== chdh, Choline dehydrogenase, Danio rerio ==

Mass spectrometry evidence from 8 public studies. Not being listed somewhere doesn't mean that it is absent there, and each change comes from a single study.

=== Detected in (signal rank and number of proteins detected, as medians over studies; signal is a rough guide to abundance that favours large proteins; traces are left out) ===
  liver | #340 of 3000 (2 studies, 240 to 430)
  PAC2 cells | #1400 of 6400 (1 study)
  larval trunk | #2600 of 5700 (1 study)
  atrium | #2600 of 5300 (1 study)
  ventricle | #2700 of 5000 (1 study)
  larva | #3000 of 6000 (1 study)
  sperm | #2700 of 4700 (1 study)
  embryo | #3900 of 7700 (1 study)

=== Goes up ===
  day 14 (stationary phase) vs day 8 (exponential phase), in zebrafish PAC2 embryonic cell line cultured cells: 1.5x (n=4)
  day 28 (late stationary phase) vs day 4 (early exponential phase), in zebrafish PAC2 embryonic cell line cultured cells: 2.3x (n=3)
  day 18 (early stationary phase) vs day 7 (mid-exponential phase), in zebrafish PAC2 embryonic cell line cultured cells: 2.1x (n=3)